# F7GIC0, VWFD domain-containing protein in Macaca mulatta

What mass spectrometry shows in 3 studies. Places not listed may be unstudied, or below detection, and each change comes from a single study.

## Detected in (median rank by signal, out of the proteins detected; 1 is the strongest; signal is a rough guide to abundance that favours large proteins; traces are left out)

cecum — rank 68 of 6500 (1 study)
ileocecum — rank 82 of 5300 (1 study)
duodenum — rank 140 of 5900 (1 study)
seminal plasma — rank 280 of 1600 (1 study)
stomach — rank 770 of 6600 (1 study)

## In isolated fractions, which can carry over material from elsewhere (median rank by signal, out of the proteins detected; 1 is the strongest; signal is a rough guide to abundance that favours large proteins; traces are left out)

amniotic fluid, depleted of abundant proteins — rank 210 of 1300 (1 study)

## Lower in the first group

gestation day 110 vs day 85 [albumin-depleted amniotic fluid from pregnant rhesus macaques]: 2.3-fold (n=7)
gestation day 135 vs day 85 [albumin-depleted amniotic fluid from pregnant rhesus macaques]: 2.2-fold (n=7)